Transmembrane anterior posterior transformation 1 (Tapt1), Rattus norvegicus

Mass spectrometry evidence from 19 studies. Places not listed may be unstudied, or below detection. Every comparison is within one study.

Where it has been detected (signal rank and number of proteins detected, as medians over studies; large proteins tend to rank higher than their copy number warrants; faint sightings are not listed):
  bone marrow mesenchymal stromal cells [#1900 of 7300 (1 study)]
  hippocampus [#2900 of 8500 (2 studies, 1600 to 4100)]
  spermatocytes [#2100 of 4300 (1 study)]
  Sertoli cells [#2200 of 4400 (1 study)]
  heart [#2800 of 6700 (1 study)]
  skeletal muscle [#2100 of 3400 (1 study)]
  spermatids [#2400 of 4200 (1 study)]
  left ventricle [#2800 of 5400 (1 study)]
  thymus [#2400 of 3800 (1 study)]
  kidney tubules [#3000 of 5900 (1 study)]
  INS-1E cells [#4100 of 10000 (1 study)]
  right ventricle [#3000 of 5300 (1 study)]
  cardiomyocytes [#3100 of 5500 (1 study)]
  cultured neuronal cells [#3400 of 6300 (1 study)]
  atrial cardiomyocytes [#2900 of 4400 (1 study)]
  glomerulus [#3500 of 6200 (1 study)]
  NR8383 cells [#3500 of 6000 (1 study)]
  right atrium [#3600 of 5700 (1 study)]
  primitive heart tube [#4100 of 7100 (1 study)]
  left atrium [#3600 of 5600 (1 study)]
  neurointermediate lobe of pituitary [#4400 of 7400 (2 studies, 4300 to 4600)]

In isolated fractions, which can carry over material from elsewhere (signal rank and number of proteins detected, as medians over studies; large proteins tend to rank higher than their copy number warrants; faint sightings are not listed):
  L6 myoblasts, membranes [#1400 of 6200 (1 study)]
  INS-1E cells, membranes [#1800 of 9300 (1 study)]

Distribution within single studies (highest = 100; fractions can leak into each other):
  fractions of INS-1E cells: membranes 100, whole 32, nucleus 15

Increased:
  angiotumoroids of primary rat breast tumor cells co-cultured with adipose-derived microvascular fragments in low-attachment culture vs spheroids of rat adipose-derived microvascular fragments grown in low-attachment culture; angiotumoroid (tumor cells plus microvascular fragments) vs microvascular fragment spheroid: 1.7× (n=4)

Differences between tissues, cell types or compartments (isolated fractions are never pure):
  Rattus norvegicus INS-1E cells; membrane fraction vs total lysate: 2.6× higher (n=3)
  Rattus norvegicus INS-1E cells; nucleus vs total lysate: 2.1× lower (n=3)
  heart tissue of rats; left atrium vs left ventricle: 1.9× lower (n=3)
  Rattus norvegicus; leg muscle vs kidney: 3.6× higher (n=4)